C1QC (Adiponectin B) in Bos taurus [Q1RMH5]

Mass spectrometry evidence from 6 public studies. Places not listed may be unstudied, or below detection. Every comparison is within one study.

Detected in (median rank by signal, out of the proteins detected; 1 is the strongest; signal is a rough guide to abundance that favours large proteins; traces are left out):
* blood plasma | rank 140 of 220 (2 studies, 96 to 180)
* cumulus cells | rank 770 of 2100 (1 study)

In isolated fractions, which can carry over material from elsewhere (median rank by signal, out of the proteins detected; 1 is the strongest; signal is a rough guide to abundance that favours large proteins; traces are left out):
* articular cartilage, culture medium | rank 88 of 470 (1 study)
* bone, guanidine HCl extract | rank 130 of 620 (1 study)
* uterine fluid, extracellular vesicles | rank 420 of 2100 (1 study)

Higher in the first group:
* injury plus cytokines vs untreated — culture medium of knee articular cartilage explants from 1-2-week-old calves — 1.5x (n=3)